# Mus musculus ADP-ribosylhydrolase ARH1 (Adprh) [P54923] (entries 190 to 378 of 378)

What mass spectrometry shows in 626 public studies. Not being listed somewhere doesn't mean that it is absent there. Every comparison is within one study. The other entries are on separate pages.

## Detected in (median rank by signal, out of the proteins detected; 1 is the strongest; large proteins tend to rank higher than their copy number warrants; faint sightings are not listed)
* colon epithelial cells  rank 2200 of 6800 (3 studies, 1400 to 2300)
* liver endothelial cells  rank 1700 of 4100 (1 study)
* pancreas  rank 2300 of 7400 (2 studies, 1700 to 2800)
* lung fibroblasts  rank 2200 of 7100 (1 study)
* subcutaneous adipose tissue  rank 2100 of 6200 (2 studies, 1600 to 2600)
* heart  rank 1800 of 4400 (23 studies, middle half 1400 to 1900)
* splenic CD4+ T cells  rank 1100 of 1700 (1 study)
* gonadal adipose tissue  rank 2100 of 6400 (1 study)
* mast cells  rank 2200 of 6600 (1 study)
* subcutaneous white adipose tissue  rank 2100 of 6100 (3 studies, 1800 to 2200)
* visceral adipose tissue  rank 2200 of 6300 (2 studies, 2000 to 2300)
* brown adipose tissue  rank 2000 of 5300 (6 studies, 1100 to 2900)
* Pfa1 embryonic fibroblasts  rank 1200 of 1900 (1 study)
* sublingual gland  rank 1700 of 3900 (1 study)
* neural stem cells  rank 1700 of 4000 (3 studies, 870 to 1800)
* muscle satellite cells  rank 1400 of 2700 (1 study)
* preMegE bone marrow progenitors  rank 1800 of 4200 (1 study)
* ventral tegmental area  rank 1600 of 3200 (1 study)
* back skin  rank 1700 of 3600 (1 study)
* large intestine  rank 2400 of 7300 (1 study)
* epididymal white adipose tissue  rank 2100 of 5500 (4 studies, 2000 to 2200)
* hippocampal CA pyramidal cell layer  rank 1700 of 3800 (1 study)
* N9 microglia  rank 2200 of 6300 (1 study)
* preCFU-E bone marrow progenitors  rank 1900 of 4400 (1 study)
* glomerular endothelial cells  rank 1800 of 4000 (1 study)
* corpus callosum  rank 2000 of 5100 (2 studies, 2000 to 2100)
* 3T3-L1 adipocytes  rank 1600 of 3000 (1 study)
* glomerulus  rank 2100 of 5100 (2 studies)
* LM3 cells  rank 2200 of 5800 (1 study)
* dentate gyrus granule cell layer  rank 1800 of 3700 (1 study)
* BMA3.1A7 cells  rank 2200 of 5500 (1 study)
* mesangial cells  rank 1700 of 3500 (1 study)
* induced regulatory T cells  rank 1800 of 3800 (1 study)
* forebrain excitatory neurons  rank 2000 of 4700 (1 study)
* CLU177 cells  rank 1900 of 4100 (1 study)
* pancreatic islets  rank 2500 of 7200 (4 studies, 2000 to 4500)
* saliva  rank 1600 of 2700 (1 study)
* small intestine  rank 2300 of 6000 (2 studies, 2300 to 2400)
* intestine  rank 2700 of 7600 (3 studies, 1600 to 2700)
* MPC3 cells  rank 1500 of 2500 (1 study)
* splenic red pulp macrophages  rank 2500 of 6400 (1 study)
* colon  rank 2200 of 4800 (7 studies, 1400 to 2800)
* stomach  rank 2800 of 7700 (3 studies, 1100 to 2800)
* bone marrow-derived dendritic cells (Mus musculus with Murine coronavirus)  rank 1600 of 2600 (1 study)
* frontal cortex  rank 2100 of 4200 (1 study)
* cecum  rank 2100 of 4200 (1 study)
* circle of Willis  rank 2000 of 4000 (1 study)
* submandibular gland  rank 2000 of 3900 (1 study)
* primary myoblasts  rank 2300 of 5000 (2 studies, 1800 to 2900)
* cardiomyocytes  rank 2500 of 5800 (2 studies, 1400 to 3600)
* Pfa1 cells  rank 2100 of 4100 (1 study)
* aortic root  rank 1600 of 2400 (1 study)
* ileum  rank 2600 of 6100 (1 study)
* adipose tissue  rank 2700 of 6500 (1 study)
* kidney  rank 2600 of 5900 (17 studies, middle half 2100 to 3000)
* small cell lung cancer cells  rank 2600 of 5700 (1 study)
* thoracic aorta  rank 3100 of 7900 (1 study)
* colon (Mus musculus with Citrobacter rodentium)  rank 2400 of 4700 (1 study)
* lung adenocarcinoma cells  rank 2600 of 5500 (1 study)
* jejunum  rank 2900 of 6700 (2 studies, 2300 to 3600)
* gastric epithelial cells  rank 2400 of 4400 (1 study)
* forebrain  rank 3100 of 7600 (1 study)
* reprogrammed hepatocytes  rank 2200 of 3800 (1 study)
* distal colon  rank 2800 of 6000 (1 study)
* AML12 cells  rank 2300 of 4100 (3 studies, 1600 to 3100)
* heart infarct border zone  rank 2000 of 2900 (1 study)
* brain endothelial cells  rank 2800 of 5500 (3 studies, 2300 to 3000)
* iKras PDAC cells  rank 2700 of 5100 (1 study)
* lineage-negative bone marrow cells  rank 2400 of 4000 (1 study)
* mixed forebrain culture  rank 2200 of 3300 (1 study)
* J774A.1 cells  rank 3000 of 5900 (1 study)
* proximal colon  rank 3100 of 5900 (1 study)
* cortical GFP-negative cells  rank 2500 of 3900 (2 studies, 2100 to 3000)
* kidney tubules  rank 3200 of 6100 (2 studies, 3000 to 3300)
* blood basophils  rank 2500 of 3700 (1 study)
* MEF cells  rank 2900 of 5100 (1 study)
* right atrium  rank 3100 of 5500 (2 studies, 2700 to 3400)
* pancreatic cancer organoids  rank 3000 of 5100 (1 study)
* pancreatic cancer cells  rank 3500 of 7100 (1 study)
* cancer-associated fibroblasts  rank 3100 of 5500 (1 study)
* liver  rank 3400 of 6400 (27 studies, middle half 2700 to 4200)
* ML-1 cells  rank 3600 of 7000 (1 study)
* MH22a cells  rank 3400 of 6300 (1 study)
* kidney medullary cells  rank 2800 of 4200 (1 study)
* intestinal epithelial cells  rank 3800 of 7300 (1 study)
* aorta  rank 2900 of 4200 (2 studies, 2500 to 3200)
* blood myeloid cells  rank 3400 of 6000 (1 study)
* left atrium  rank 3200 of 5300 (2 studies, 2900 to 3500)
* intestinal organoids  rank 3300 of 5300 (2 studies, 3100 to 3500)
* mIMCD3 cells  rank 3600 of 5400 (1 study)
* hepatoma cells  rank 4600 of 8600 (1 study)
* MIN6 cells  rank 5100 of 8300 (1 study)
* hippocampal graft (Homo sapiens with Mus musculus)  rank 4900 of 7600 (1 study)

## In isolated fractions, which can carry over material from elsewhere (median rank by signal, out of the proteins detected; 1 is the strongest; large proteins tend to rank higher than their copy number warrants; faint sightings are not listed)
* embryonic fibroblasts, cytoplasm  rank 370 of 2000 (1 study)
* mesothelial cells, cytosol  rank 580 of 4200 (1 study)
* cortical neuron neurites, neurites  rank 620 of 4500 (1 study)
* 9091 pancreatic cancer cells, culture medium  rank 500 of 2700 (1 study)
* MC38 cells, culture medium  rank 420 of 1800 (1 study)
* bone marrow, cytoplasm  rank 860 of 7300 (1 study)
* cortical cultures, culture medium (Mus musculus with Human alphaherpesvirus 1)  rank 540 of 2600 (1 study)
* primary myoblasts, cytoplasm  rank 700 of 3800 (1 study)
* cortical cultures, culture medium  rank 580 of 2500 (1 study)
* gastrocnemius muscle, soluble fraction  rank 800 of 4300 (1 study)
* bone marrow neutrophils, neutrophil extracellular traps  rank 850 of 4600 (1 study)
* cortical neuron soma, soma  rank 960 of 5800 (1 study)
* early differentiated embryonic stem cells, chromatin  rank 830 of 4200 (1 study)
* C2C12 cells, cytoplasm  rank 1100 of 6900 (1 study)
* retina outer nuclear layer, outer nuclear layer  rank 790 of 3200 (1 study)
* brain endothelial cells, extracellular vesicles  rank 1000 of 4900 (1 study)
* hippocampus, cytosol  rank 1400 of 7800 (1 study)
* retina photoreceptor segments, photoreceptor segments  rank 860 of 3000 (1 study)
* bone marrow neutrophils, neutrophil extracellular traps (Mus musculus with SFTS virus)  rank 1100 of 4200 (1 study)
* epiblast stem cells, chromatin  rank 1100 of 4000 (1 study)
* cerebral cortex, cytosol  rank 1600 of 8200 (1 study)
* cerebral cortex, synaptoneurosomes  rank 1700 of 8600 (1 study)
* embryonic stem cells, chromatin  rank 1400 of 5700 (2 studies, 930 to 1900)
* embryonic stem cells, nucleus  rank 1200 of 4200 (1 study)
* stem cells, chromatin  rank 1300 of 4600 (1 study)
* heart left ventricle, soluble fraction  rank 1500 of 5500 (1 study)
* small intestinal epithelial cells, cytosol  rank 1400 of 4900 (1 study)
* brain microvessels, microvascular fragments  rank 2000 of 9100 (1 study)
* bone marrow, membranes  rank 2600 of 8900 (1 study)

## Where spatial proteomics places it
* actin-binding proteins  cortical neurons
* cytoplasm  liver

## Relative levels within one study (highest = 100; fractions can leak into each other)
* thymus 100, spleen 61, lung 34
* 4-cell embryo 100, MII oocytes 94, late 2-cell embryo 89, 8-cell embryo 82, down to blastocyst 33
* cultured microglia 100, microglia 98, BV-2 cells 39
* brain 100, kidney 56, liver 43
* skeletal muscle 100, bone marrow 93, spleen 89, heart 72, down to liver 17

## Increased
* TLR9 ligand added vs none, in Rock1 knockout B cells stimulated with anti-IgM and anti-CD40, in splenic CD23+ B cells from mice, purified and stimulated in vitro: 1.3-fold (n=4)
* CHIR99021 only (PD0325901 withdrawn) for 3 days vs 2iL, in mouse E14Tg2a embryonic stem cells: 1.6-fold (n=3)
* 2i + LIF medium vs serum + LIF medium, in chromatin purified by SPACE from 46C mouse embryonic stem cells: 1.6-fold (n=2)
* 120 h vs 0 h, in mouse embryonic stem cell-derived gastruloids: 1.5-fold (n=3)
* unilateral ureteral obstruction vs sham operation, in kidney of adult mice: 4-fold (n=5)
* ethanol vs untreated, in wild-type cells, in mouse kidney medullary (KM) cells: 3.4-fold (n=3)
* ethanol vs untreated, in Bbs4 knockout cells, in mouse kidney medullary (KM) cells: 4.1-fold (n=3)
* CCl4 vs olive oil control, in liver of male C57BL/6 mice: 1.3-fold (n=3)
* advanced NASH (fibrotic) vs normal, in liver of mice: 1.7-fold (n=8)
* hepatocyte-specific Atg7 knockout vs control, in cytoplasmic fraction of livers from 3-month-old C57BL/6 mice: 2.2-fold
* hepatocyte Atg7 knockout with p62 S351A vs control, in cytoplasmic fraction of livers from 3-month-old C57BL/6 mice: 2-fold
* LPS plus insulin vs saline control, in lung of adult male C57BL/6 mice: quantified only in LPS + insulin (n=3)
* Neisseria OMVs (50 µg/mL, 24 h) vs PBS, in mouse macrophages in culture: 1.6-fold (n=3)
* valinomycin with oleic acid vs valinomycin alone, in mouse NIH-3T3 fibroblasts: quantified only in Valinomycin + oleic acid (n=3)
* postnatal day 5 vs day 2, in oocytes isolated from mouse ovaries: 2-fold (n=6)
* activated (CD11a-positive) vs control (CD11a-negative) CD4+ T cells, in P2rx7 knockout mice, in flow-sorted splenic CD4+ T cells from Plasmodium chabaudi-infected mice at day 6 of infection: 1.8-fold (n=3)

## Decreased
* trametinib plus nintedanib (3 days) vs untreated, in secreted proteins in concentrated culture supernatant of mouse 9091 pancreatic cancer cells: 1.6-fold (n=3)
* trametinib plus nintedanib (7 days) vs untreated, in secreted proteins in concentrated culture supernatant of mouse 9091 pancreatic cancer cells: 1.8-fold (n=3)
* activated vs naive, in primary B cells from mouse lymph nodes: 1.6-fold (n=3)
* anti-CD40 + IL-4 (40 h) vs naive, in B cells purified from lymph nodes of adult C57BL/6 mice: 1.5-fold (n=3)
* anti-IgM + anti-CD40 + IL-4 (40 h) vs naive, in B cells purified from lymph nodes of adult C57BL/6 mice: 1.8-fold (n=3)
* anti-IgM + IL-4 (40 h) vs naive, in B cells purified from lymph nodes of adult C57BL/6 mice: 1.8-fold (n=3)
* blastocyst vs full-grown oocyte, in blastocysts from C57BL/6J female x PWK/PhJ male mice, cultured in vitro from 8-cell embryos vs full-grown oocytes of C57BL/6J female mice: 3.6-fold (n=2)
* 4 weeks vs 1 week of age, in brain of C57BL/6J mice: 1.8-fold (n=9)
* CD3/CD28 activation for 24 h vs non-stimulated, empty vector, in primary CD4+ T cells from mice transduced with an empty vector: 1.5-fold (n=4)
* CD3/CD28 activation for 48 h vs non-stimulated, empty vector, in primary CD4+ T cells from mice transduced with an empty vector: 2.2-fold (n=4)
* NAE1 knockout vs wild type, in activated CD8+ T cells from mice: 2.2-fold (n=4)
* DSS colitis day 80 vs healthy, in decellularized extracellular matrix of colon from mice: 1.6-fold (n=5)
* wild-type C. rodentium-attached cells (6 dpi) vs uninfected, in EpCAM+ colonic epithelial cells sorted from distal colon of C57BL/6 mice: 2.2-fold (n=3)
* CRM12 C. rodentium-attached cells (6 dpi) vs uninfected, in EpCAM+ colonic epithelial cells sorted from distal colon of C57BL/6 mice: 2.2-fold (n=3)
* CYLD-deficient vs wild-type, day 4 of reprogramming, in mouse embryonic fibroblasts and early iPSC colonies during reprogramming with Yamanaka factors: 2.4-fold (n=3)
* 72 h of epiblast-like cell induction vs untreated, in mouse embryonic stem cells (E14TG2a) differentiated towards epiblast-like cells: 2.2-fold (n=4)
* serum/LIF steady state vs 2iL ground state, in mouse E14Tg2a embryonic stem cells: 1.6-fold (n=3)
* XO vs XX wild type, in female 1.8 XX mouse embryonic stem cells: 1.5-fold (n=6)
* epiblast-like cells (48 h differentiation) vs naive embryonic stem cells, both wild type, in epiblast-like cells differentiated for 48 h from mouse J1 embryonic stem cells vs naive mouse J1 embryonic stem cells cultured in 2i/LIF: 2.4-fold (n=3)
* 72 h vs 0 h, in mouse embryonic stem cell-derived gastruloids: 1.6-fold (n=3)
* wild-type Citrobacter rodentium infection vs uninfected, in intestinal epithelial cells isolated from the colon of mice: 1.6-fold (n=2)
* 4 weeks vs 1 week of age, in kidney of C57BL/6J mice: 2-fold (n=10)
* postnatal day 30 vs postnatal day 1, wild type, in whole lenses of postnatal day 30 C57BL/6J mice vs whole lenses of postnatal day 1 C57BL/6J mice: 1.4-fold (n=3)
* 4 weeks vs 1 week of age, in liver of C57BL/6J mice: 2.2-fold (n=10)
* IL-4 vs untreated, in cultured primary mouse mast cells: 1.7-fold (n=4)
* osmotic stress (sucrose 450 mosm/L, 24 h) vs control medium, both Bpgm knockdown, in mouse embryonic fibroblast (MEF) cells: 2.4-fold (n=5)
* zygotene vs leptotene spermatocytes, in sorted male germ cells from mouse testis: 2.1-fold (n=3)
* hypoxia vs normoxia, wild type, in murine T cells: 1.5-fold (n=4)
* NHWD870 (4 mg/kg, 3 weeks) vs untreated, in testis of six-week-old male C57 mice: 1.4-fold (n=3)

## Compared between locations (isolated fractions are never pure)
* MoVes vs small EVs, in extracellular vesicles from mouse 4T1 breast cancer cells: 2.2-fold lower (n=3)
* MoVes vs large EVs, in extracellular vesicles from mouse 4T1 breast cancer cells: 2.4-fold lower (n=3)
* brain capillary fraction vs whole brain lysate, in Mus musculus: 6.1-fold lower (n=4)
* isolated brain endothelial cells vs full brain tissue, in Mus musculus: 2.3-fold lower (n=4)
* GFP-positive interneurons vs GFP-negative cells, both sham, in Mus musculus: 1.6-fold higher (n=6)
* kidney vs brain, in Mus musculus: 1.8-fold lower (n=2)
* kidney vs liver, ZT4, in Mus musculus nuclear extract: 3.6-fold higher (n=3)
* kidney vs liver, ZT7, in Mus musculus nuclear extract: 2.9-fold higher (n=3)
* liver vs brain, in Mus musculus: 2-fold lower (n=2)
* liver vs brain, in Mus musculus: 2.4-fold lower (n=2)
* lung vs kidney, in Mus musculus: quantified only in lung (n=3)
* lung vs liver, ZT7, in Mus musculus nuclear extract: 4.6-fold higher (n=3)
* lung vs liver, ZT10, in Mus musculus nuclear extract: 2.2-fold higher (n=3)
* nucleus vs cytosol, in mouse neural stem cells: 5.1-fold lower (n=4)
* exosomes vs parental cell lysate, in Mus musculus T-cell blasts: 2.1-fold higher (n=3)